Small molecules identified in raw pork shoulder (Sus scrofa)

A raw, boneless pork shoulder roast, which is mostly skeletal muscle, was extracted with ethanol. The extract was analysed by reversed-phase liquid chromatography with tandem mass spectrometry in positive ion mode. Compounds were named by matching their fragment spectra to reference libraries.

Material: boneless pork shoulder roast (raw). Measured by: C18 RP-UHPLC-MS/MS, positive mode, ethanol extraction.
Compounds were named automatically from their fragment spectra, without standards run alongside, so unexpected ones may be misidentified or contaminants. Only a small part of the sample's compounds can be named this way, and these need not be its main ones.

Glycerophosphocholine
Histidine
Tryptophan
Tyrosine

The identified compounds are common constituents of muscle: the aromatic amino acids tryptophan and tyrosine, histidine, and glycerophosphocholine, a breakdown product of membrane phosphatidylcholine.